Npat, Protein NPAT, Mus musculus [Q8BMA5]

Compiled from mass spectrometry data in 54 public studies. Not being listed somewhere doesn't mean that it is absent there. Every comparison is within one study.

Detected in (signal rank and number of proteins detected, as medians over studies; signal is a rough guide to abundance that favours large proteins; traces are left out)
- blood progenitor cells | no. 2600 of 8300 (1 study)
- Th17 cells | no. 2300 of 6000 (1 study)
- spermatocytes | no. 2500 of 7000 (1 study)
- MH22a cells | no. 2700 of 6300 (1 study)
- lymph node T cells | no. 3300 of 7000 (1 study)
- CD8+ T cells | no. 3200 of 6800 (3 studies, 2800 to 4300)
- spermatogonia | no. 3100 of 5900 (2 studies, 2900 to 3300)
- E0771 cells | no. 3400 of 6000 (1 study)
- B cells | no. 4000 of 7500 (1 study)
- hepatoma cells | no. 4400 of 8600 (1 study)
- cytotoxic T cells | no. 3900 of 6600 (1 study)
- pluripotent stem cells | no. 4100 of 7000 (1 study)
- Th2 cells | no. 4200 of 7200 (2 studies, 3500 to 4800)
- embryonic stem cells | no. 4100 of 7000 (6 studies, 3400 to 4900)
- Hepa 1-6 cells | no. 4500 of 7800 (1 study)
- Ba/F3 cells | no. 3900 of 5700 (1 study)
- MutuDC cells | no. 4200 of 6400 (1 study)
- B16-F10 cells | no. 4600 of 7400 (1 study)
- MIN6 cells | no. 4900 of 8300 (1 study)
- CGR8 cells | no. 4200 of 6000 (1 study)
- bone marrow inflammatory monocytes | no. 4500 of 6700 (1 study)
- embryonic fibroblasts | no. 4600 of 7100 (4 studies, 1900 to 6200)
- CD4+ T cells | no. 4900 of 7400 (3 studies, 4800 to 5100)
- ML-1 cells | no. 4900 of 7100 (1 study)
- IMG microglial cells | no. 5600 of 8300 (1 study)

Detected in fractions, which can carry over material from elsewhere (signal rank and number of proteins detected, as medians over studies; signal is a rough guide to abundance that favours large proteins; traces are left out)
- embryonic stem cells, chromatin | no. 1900 of 7900 (1 study)
- bone marrow, membranes | no. 2200 of 8900 (1 study)

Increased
- primary B cells from mouse lymph nodes; activated vs naive: quantified only in Activated control (n=3)
- CD19+ B cells sorted from lymph nodes of adult C57BL/6 mice; LPS and IL-4 (24 h) vs naive: 7.1x (n=3)
- activated OT-1 CD8 T cells expanded in culture from mouse lymph nodes, fixed and sorted by cell cycle phase; late G1 (high phospho-Rb) vs G0/early G1 (low phospho-Rb): 1.5x (n=3)
- CD8+ T cells from wild-type mice; CD3/CD28 stimulation for 48 h vs not stimulated, Foxk1 knockout: 1.9x (n=4)
- intestinal epithelial cells isolated from the colon of mice; wild-type Citrobacter rodentium infection vs uninfected: 1.8x (n=2)

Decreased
- primary B cells from mouse lymph nodes, activated in culture; rapamycin vs no rapamycin, both with anti-IgM + anti-CD40 + IL-4: 2.1x (n=3)
- primary B cells from mouse lymph nodes; MYCi361 vs untreated, both activated: 2x (n=3)
- splenic CD23+ B cells from mice, purified and stimulated in vitro; TLR9 ligand added vs none, in Rock1 knockout B cells stimulated with anti-IgM and anti-CD40: 1.3x (n=4)
- mouse embryonic fibroblasts and early iPSC colonies during reprogramming with Yamanaka factors; day 3 vs day 0 of reprogramming, CYLD-deficient: 1.6x (n=3)
- mouse EPP2 pancreatic cancer cells with doxycycline-induced Cas9; 50 nM rapamycin (40 h) vs DMSO in Ctu1 knockout cells: 1.6x (n=5)
- cultured primary mouse mast cells; IgE, IL-4 and IL-33 vs untreated: 1.7x (n=4)
- retina of mice; Ddx41 KI/KI knock-in vs wild type: 1.6x (n=3)
- sorted male germ cells from mouse testis; zygotene vs leptotene spermatocytes: 1.6x (n=3)
- sorted male germ cells from mouse testis; early pachytene vs zygotene spermatocytes: 2.3x (n=3)
- spleen of C57BL/6J mice; 4 weeks vs 1 week of age: 2x (n=10)

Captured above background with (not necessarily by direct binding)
- streptavidin pull-downs from mouse embryonic stem cells expressing a p300 proximity-labelling fusion; biotin-labelled p300 proximity pull-down vs no-biotin control: quantified only in Plus biotin (n=6)
- streptavidin pull-downs of nuclear extracts from mouse embryonic stem cells expressing the LiTEC proximity-labelling constructs; streptavidin beads vs biotin-blocked beads: 15x (n=5)
- streptavidin pull-downs of TurboID-biotinylated proteins from mouse N2a neuroblastoma cells stably expressing TurboID, labelled with 50 µM biotin for 30 min; BIN1 isoform 1-TurboID vs cytosolic TurboID proximity labeling: 2.4x (n=3)

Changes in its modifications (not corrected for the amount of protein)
- S1249 phosphorylation (Q8BMA5): mouse 3T3-L1 adipocytes differentiated in culture; chronic insulin vs untreated, both insulin-stimulated: 1.6x higher (n=4)
- S1249 phosphorylation (Q8BMA5): mouse Ba/F3 cells expressing FLT3-ITD with the insertion in the juxtamembrane domain; quizartinib (24 h) vs untreated: 1.8x lower (n=4)
- T1264 phosphorylation (Q8BMA5): ULK1/ULK2 double knockout mouse embryonic fibroblasts; HBSS starvation (1 h) vs fed DMEM, in ULK1-re-expressing cells: 1.7x lower (n=5)